# PP_0346, Heptose kinase WapQ in Pseudomonas putida

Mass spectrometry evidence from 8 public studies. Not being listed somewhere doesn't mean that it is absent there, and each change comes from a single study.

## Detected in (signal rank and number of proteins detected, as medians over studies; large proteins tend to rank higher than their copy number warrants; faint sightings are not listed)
cultured cells; no. 1300 of 2000 (8 studies, middle half 1200 to 1500)

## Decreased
Pseudomonas putida KT2440 CRISPRi strains engineered for isoprenol production | CRISPRi PP_0368+PP_0812+PP_0815+PP_2136 vs control strain | 1.5-fold (n=3)
Pseudomonas putida KT2440 CRISPRi strains engineered for isoprenol production | CRISPRi PP_0812+PP_0813+PP_1317 vs control strain | 2.5-fold (n=3)
Pseudomonas putida KT2440 CRISPRi strains engineered for isoprenol production | CRISPRi PP_0812+PP_0815+PP_2136 vs control strain | 1.8-fold (n=3)